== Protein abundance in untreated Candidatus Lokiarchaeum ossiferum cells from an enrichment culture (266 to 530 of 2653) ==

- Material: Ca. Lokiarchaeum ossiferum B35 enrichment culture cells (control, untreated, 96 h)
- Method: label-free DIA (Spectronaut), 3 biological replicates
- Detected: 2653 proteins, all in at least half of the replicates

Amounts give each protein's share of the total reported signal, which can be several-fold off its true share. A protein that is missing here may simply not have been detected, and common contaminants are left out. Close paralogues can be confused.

rank	id	protein	abundance (ppm)
266	GNAMCCOK_01766	Vitamin B12 import ATP-binding protein BtuD	640
267	GNAMCCOK_04768	hypothetical protein	640
268	GNAMCCOK_02361	hypothetical protein	630
269	GNAMCCOK_00924	Archaeal histone A	630
270	GNAMCCOK_04244	50S ribosomal protein L10	630
271	GNAMCCOK_01870	50S ribosomal protein L14e	630
272	GNAMCCOK_00181	hypothetical protein	620
273	GNAMCCOK_00720	Crotonobetainyl-CoA reductase	620
274	GNAMCCOK_01220	hypothetical protein	620
275	GNAMCCOK_00557	Trehalose/maltose-binding protein MalE	620
276	GNAMCCOK_02644	hypothetical protein	610
277	GNAMCCOK_01323	hypothetical protein	610
278	GNAMCCOK_02444	L-rhamnose 1-dehydrogenase (NADP(+))	610
279	GNAMCCOK_04848	hypothetical protein	600
280	GNAMCCOK_04990	hypothetical protein	600
281	GNAMCCOK_02659	Uridylate kinase	600
282	GNAMCCOK_02075	hypothetical protein	600
283	GNAMCCOK_03344	hypothetical protein	590
284	GNAMCCOK_04757	Chaperone protein HtpG	590
285	GNAMCCOK_05051	Indolepyruvate oxidoreductase subunit IorA	590
286	GNAMCCOK_02463	Aromatic-amino-acid aminotransferase 2	590
287	GNAMCCOK_00673	hypothetical protein	590
288	GNAMCCOK_00799	hypothetical protein	590
289	GNAMCCOK_01138	Urocanate hydratase	580
290	GNAMCCOK_02847	Foldase protein PrsA	580
291	GNAMCCOK_04864	hypothetical protein	580
292	GNAMCCOK_03963	hypothetical protein	580
293	GNAMCCOK_00334	Crotonobetainyl-CoA reductase	580
294	GNAMCCOK_01202	hypothetical protein	570
295	GNAMCCOK_04034	hypothetical protein	570
296	GNAMCCOK_02764	hypothetical protein	560
297	GNAMCCOK_02494	Trehalose/maltose import ATP-binding protein MalK	560
298	GNAMCCOK_03810	hypothetical protein	550
299	GNAMCCOK_04420	hypothetical protein	550
300	GNAMCCOK_04160	hypothetical protein	550
301	GNAMCCOK_00279	hypothetical protein	550
302	GNAMCCOK_02486	M18 family aminopeptidase 1	550
303	GNAMCCOK_03697	hypothetical protein	550
304	GNAMCCOK_03288	Riboflavin biosynthesis protein RibBA	540
305	GNAMCCOK_02827	hypothetical protein	540
306	GNAMCCOK_01970	hypothetical protein	540
307	GNAMCCOK_01583	30S ribosomal protein S7	540
308	GNAMCCOK_04043	hypothetical protein	540
309	GNAMCCOK_01552	hypothetical protein	540
310	GNAMCCOK_02776	hypothetical protein	530
311	GNAMCCOK_02447	Pyrophosphate--fructose 6-phosphate 1-phosphotransferase	530
312	GNAMCCOK_02047	F420-non-reducing hydrogenase vhc iron-sulfur subunit D	530
313	GNAMCCOK_02548	hypothetical protein	530
314	GNAMCCOK_02443	hypothetical protein	520
315	GNAMCCOK_01543	hypothetical protein	520
316	GNAMCCOK_01859	hypothetical protein	520
317	GNAMCCOK_04842	D-amino acid dehydrogenase	520
318	GNAMCCOK_01201	Crotonobetainyl-CoA reductase	520
319	GNAMCCOK_01791	hypothetical protein	520
320	GNAMCCOK_02997	3-hydroxypropionyl-coenzyme A dehydratase	520
321	GNAMCCOK_05123	hypothetical protein	510
322	GNAMCCOK_02649	hypothetical protein	510
323	GNAMCCOK_02325	hypothetical protein	510
324	GNAMCCOK_04398	hypothetical protein	510
325	GNAMCCOK_05066	hypothetical protein	510
326	GNAMCCOK_05071	hypothetical protein	510
327	GNAMCCOK_03942	hypothetical protein	510
328	GNAMCCOK_04635	hypothetical protein	510
329	GNAMCCOK_03575	hypothetical protein	510
330	GNAMCCOK_02813	hypothetical protein	510
331	GNAMCCOK_02051	hypothetical protein	500
332	GNAMCCOK_04676	Phosphoribosylamine--glycine ligase	500
333	GNAMCCOK_04594	hypothetical protein	500
334	GNAMCCOK_04712	Carbamate kinase	500
335	GNAMCCOK_03590	30S ribosomal protein S17	500
336	GNAMCCOK_00422	FKBP-type peptidyl-prolyl cis-trans isomerase	490
337	GNAMCCOK_04720	putative ABC transporter ATP-binding protein	490
338	GNAMCCOK_04441	hypothetical protein	490
339	GNAMCCOK_04587	Aspartate--tRNA(Asp/Asn) ligase	490
340	GNAMCCOK_02012	hypothetical protein	490
341	GNAMCCOK_04122	hypothetical protein	490
342	GNAMCCOK_01500	hypothetical protein	490
343	GNAMCCOK_04216	Malate dehydrogenase	480
344	GNAMCCOK_02687	hypothetical protein	480
345	GNAMCCOK_03753	hypothetical protein	480
346	GNAMCCOK_00603	hypothetical protein	480
347	GNAMCCOK_01984	4-hydroxybutyrate--CoA ligase 2	480
348	GNAMCCOK_01575	hypothetical protein	480
349	GNAMCCOK_02664	hypothetical protein	470
350	GNAMCCOK_03594	50S ribosomal protein L22	470
351	GNAMCCOK_00862	hypothetical protein	470
352	GNAMCCOK_02547	50S ribosomal protein L2	470
353	GNAMCCOK_02656	4-phosphopantoate--beta-alanine ligase	470
354	GNAMCCOK_03043	Protein translocase subunit SecY	460
355	GNAMCCOK_01495	ADP-dependent ribose-1-phosphate kinase	460
356	GNAMCCOK_04068	hypothetical protein	460
357	GNAMCCOK_01669	hypothetical protein	460
358	GNAMCCOK_04161	hypothetical protein	460
359	GNAMCCOK_01719	Acetate--CoA ligase	460
360	GNAMCCOK_03085	hypothetical protein	460
361	GNAMCCOK_03858	Amidase	460
362	GNAMCCOK_01829	hypothetical protein	450
363	GNAMCCOK_02254	Glutamyl-tRNA(Gln) amidotransferase subunit E	450
364	GNAMCCOK_01708	hypothetical protein	450
365	GNAMCCOK_00859	Vitamin B12 import ATP-binding protein BtuD	450
366	GNAMCCOK_03977	hypothetical protein	450
367	GNAMCCOK_04741	hypothetical protein	450
368	GNAMCCOK_02686	Translation initiation factor 2 subunit beta	450
369	GNAMCCOK_01224	hypothetical protein	450
370	GNAMCCOK_00121	Vitamin B12 import ATP-binding protein BtuD	450
371	GNAMCCOK_01981	hypothetical protein	450
372	GNAMCCOK_01585	50S ribosomal protein L30e	440
373	GNAMCCOK_01177	Prefoldin subunit alpha	440
374	GNAMCCOK_04007	hypothetical protein	440
375	GNAMCCOK_02916	Segregation and condensation protein B	440
376	GNAMCCOK_03475	DNA-binding protein HMt-2	440
377	GNAMCCOK_02971	50S ribosomal protein L21e	440
378	GNAMCCOK_03578	50S ribosomal protein L30	430
379	GNAMCCOK_03584	30S ribosomal protein S8	430
380	GNAMCCOK_04516	hypothetical protein	430
381	GNAMCCOK_00120	hypothetical protein	430
382	GNAMCCOK_02176	hypothetical protein	430
383	GNAMCCOK_01907	hypothetical protein	430
384	GNAMCCOK_04546	Triosephosphate isomerase	420
385	GNAMCCOK_02391	hypothetical protein	420
386	GNAMCCOK_04455	hypothetical protein	420
387	GNAMCCOK_02287	Xanthine phosphoribosyltransferase	420
388	GNAMCCOK_04647	hypothetical protein	420
389	GNAMCCOK_01355	hypothetical protein	420
390	GNAMCCOK_04211	hypothetical protein	410
391	GNAMCCOK_01650	hypothetical protein	410
392	GNAMCCOK_02440	Ketoisovalerate oxidoreductase subunit VorA	410
393	GNAMCCOK_01471	Potassium-transporting ATPase ATP-binding subunit	410
394	GNAMCCOK_02979	Tetrahedral aminopeptidase	410
395	GNAMCCOK_04362	ADP-L-glycero-D-manno-heptose-6-epimerase	410
396	GNAMCCOK_02953	hypothetical protein	410
397	GNAMCCOK_04350	UDP-N-acetyl-D-mannosamine dehydrogenase	410
398	GNAMCCOK_04623	DNA gyrase subunit A	410
399	GNAMCCOK_00938	hypothetical protein	410
400	GNAMCCOK_03094	Thermostable carboxypeptidase 1	400
401	GNAMCCOK_04397	hypothetical protein	400
402	GNAMCCOK_01172	30S ribosomal protein S19e	400
403	GNAMCCOK_05052	Acetate--CoA ligase	400
404	GNAMCCOK_02163	hypothetical protein	400
405	GNAMCCOK_02240	hypothetical protein	400
406	GNAMCCOK_03061	Proteasome subunit alpha	390
407	GNAMCCOK_04267	hypothetical protein	390
408	GNAMCCOK_02951	hypothetical protein	390
409	GNAMCCOK_04060	hypothetical protein	380
410	GNAMCCOK_02442	3-ketoacyl-CoA thiolase	380
411	GNAMCCOK_00680	hypothetical protein	380
412	GNAMCCOK_04132	hypothetical protein	380
413	GNAMCCOK_02943	hypothetical protein	380
414	GNAMCCOK_04731	Vitamin B12 import ATP-binding protein BtuD	380
415	GNAMCCOK_00861	hypothetical protein	380
416	GNAMCCOK_01436	Vitamin B12 import ATP-binding protein BtuD	380
417	GNAMCCOK_04167	hypothetical protein	380
418	GNAMCCOK_04713	Ornithine carbamoyltransferase, anabolic	380
419	GNAMCCOK_04006	hypothetical protein	370
420	GNAMCCOK_01321	DNA-directed RNA polymerase subunit E'	370
421	GNAMCCOK_01450	Bifunctional purine biosynthesis protein PurH	370
422	GNAMCCOK_01731	hypothetical protein	370
423	GNAMCCOK_02301	Transcription initiation factor IIB	370
424	GNAMCCOK_04991	Orotidine 5'-phosphate decarboxylase	370
425	GNAMCCOK_04283	1-deoxy-D-xylulose-5-phosphate synthase	370
426	GNAMCCOK_02780	S-methyl-5'-thioadenosine phosphorylase	360
427	GNAMCCOK_00217	hypothetical protein	360
428	GNAMCCOK_00700	hypothetical protein	360
429	GNAMCCOK_05092	hypothetical protein	360
430	GNAMCCOK_01518	Protein RecA	360
431	GNAMCCOK_01353	hypothetical protein	360
432	GNAMCCOK_04087	Thermosome subunit alpha	360
433	GNAMCCOK_01913	hypothetical protein	360
434	GNAMCCOK_02738	30S ribosomal protein S17e	360
435	GNAMCCOK_03044	hypothetical protein	360
436	GNAMCCOK_04487	hypothetical protein	360
437	GNAMCCOK_03806	Hydroxyacylglutathione hydrolase	360
438	GNAMCCOK_00125	hypothetical protein	350
439	GNAMCCOK_01055	hypothetical protein	350
440	GNAMCCOK_01014	Stomatin	350
441	GNAMCCOK_03437	hypothetical protein	350
442	GNAMCCOK_05078	Fatty acid oxidation complex subunit alpha	350
443	GNAMCCOK_04079	30S ribosomal protein S9	350
444	GNAMCCOK_03023	hypothetical protein	350
445	GNAMCCOK_03444	Damage-control phosphatase	350
446	GNAMCCOK_04775	hypothetical protein	350
447	GNAMCCOK_04364	hypothetical protein	350
448	GNAMCCOK_04059	hypothetical protein	350
449	GNAMCCOK_03580	50S ribosomal protein L18	350
450	GNAMCCOK_04655	Methionine aminopeptidase 1, mitochondrial	340
451	GNAMCCOK_02939	2-hydroxy-3-oxopropionate reductase	340
452	GNAMCCOK_02574	Ribosome maturation protein SDO1	340
453	GNAMCCOK_02571	Exosome complex component Rrp42	340
454	GNAMCCOK_02585	Imidazolonepropionase	340
455	GNAMCCOK_04496	hypothetical protein	340
456	GNAMCCOK_01176	50S ribosomal protein L18Ae	340
457	GNAMCCOK_01155	Imidazolonepropionase	340
458	GNAMCCOK_03207	hypothetical protein	330
459	GNAMCCOK_00488	ATP-dependent RNA helicase SrmB	330
460	GNAMCCOK_03663	hypothetical protein	330
461	GNAMCCOK_04557	hypothetical protein	330
462	GNAMCCOK_01469	Exosome complex component Rrp41	330
463	GNAMCCOK_04236	hypothetical protein	330
464	GNAMCCOK_04246	hypothetical protein	320
465	GNAMCCOK_05074	Fused isobutyryl-CoA mutase	320
466	GNAMCCOK_02942	Beta-galactosidase	320
467	GNAMCCOK_00338	hypothetical protein	320
468	GNAMCCOK_04143	Protein GrpE	320
469	GNAMCCOK_01181	Putative arsenical pump-driving ATPase	320
470	GNAMCCOK_00748	Ferredoxin--NADP reductase	320
471	GNAMCCOK_00860	hypothetical protein	320
472	GNAMCCOK_01902	hypothetical protein	320
473	GNAMCCOK_04164	UDP-glucose 6-dehydrogenase AglM	320
474	GNAMCCOK_02376	hypothetical protein	320
475	GNAMCCOK_03202	Methionine aminopeptidase 1, mitochondrial	320
476	GNAMCCOK_04064	Phosphoglucomutase/phosphomannomutase	320
477	GNAMCCOK_02749	50S ribosomal protein L3	320
478	GNAMCCOK_04061	hypothetical protein	320
479	GNAMCCOK_02624	hypothetical protein	320
480	GNAMCCOK_01967	hypothetical protein	320
481	GNAMCCOK_03644	2,3,4,5-tetrahydropyridine-2,6-dicarboxylate N-acetyltransferase	320
482	GNAMCCOK_02998	hypothetical protein	310
483	GNAMCCOK_03199	2-methoxy-6-polyprenyl-1,4-benzoquinol methylase, mitochondrial	310
484	GNAMCCOK_04278	hypothetical protein	310
485	GNAMCCOK_02160	hypothetical protein	310
486	GNAMCCOK_05055	hypothetical protein	310
487	GNAMCCOK_02261	putative metallohydrolase	310
488	GNAMCCOK_01204	hypothetical protein	310
489	GNAMCCOK_01000	hypothetical protein	310
490	GNAMCCOK_00613	LL-diaminopimelate aminotransferase	310
491	GNAMCCOK_03582	hypothetical protein	300
492	GNAMCCOK_04508	hypothetical protein	300
493	GNAMCCOK_04197	Acetate--CoA ligase	300
494	GNAMCCOK_02469	hypothetical protein	300
495	GNAMCCOK_02141	hypothetical protein	300
496	GNAMCCOK_01673	Flavin-dependent thymidylate synthase	300
497	GNAMCCOK_02551	hypothetical protein	300
498	GNAMCCOK_02318	hypothetical protein	300
499	GNAMCCOK_03556	H(2):CoB-CoM heterodisulfide,ferredoxin reductase subunit B	300
500	GNAMCCOK_04357	UTP--glucose-1-phosphate uridylyltransferase	300
501	GNAMCCOK_01546	hypothetical protein	290
502	GNAMCCOK_00122	hypothetical protein	290
503	GNAMCCOK_02213	hypothetical protein	290
504	GNAMCCOK_05012	Elongation factor 2	290
505	GNAMCCOK_01710	hypothetical protein	290
506	GNAMCCOK_03477	hypothetical protein	290
507	GNAMCCOK_04845	hypothetical protein	290
508	GNAMCCOK_01431	Threonine--tRNA ligase	290
509	GNAMCCOK_02747	50S ribosomal protein L23	290
510	GNAMCCOK_02029	Sulfur carrier protein TusA	290
511	GNAMCCOK_04996	hypothetical protein	290
512	GNAMCCOK_02474	hypothetical protein	290
513	GNAMCCOK_02207	hypothetical protein	290
514	GNAMCCOK_04952	hypothetical protein	280
515	GNAMCCOK_02199	Galactokinase	280
516	GNAMCCOK_02162	hypothetical protein	280
517	GNAMCCOK_04793	hypothetical protein	280
518	GNAMCCOK_02499	Phenylalanine--tRNA ligase beta subunit	280
519	GNAMCCOK_02863	hypothetical protein	280
520	GNAMCCOK_01314	hypothetical protein	280
521	GNAMCCOK_04850	hypothetical protein	280
522	GNAMCCOK_03048	hypothetical protein	280
523	GNAMCCOK_01448	hypothetical protein	280
524	GNAMCCOK_01361	hypothetical protein	280
525	GNAMCCOK_04590	30S ribosomal protein S11	280
526	GNAMCCOK_02219	hypothetical protein	280
527	GNAMCCOK_00835	hypothetical protein	280
528	GNAMCCOK_00546	Trehalose/maltose import ATP-binding protein MalK	280
529	GNAMCCOK_00901	hypothetical protein	280
530	GNAMCCOK_04117	Aspartate-semialdehyde dehydrogenase	280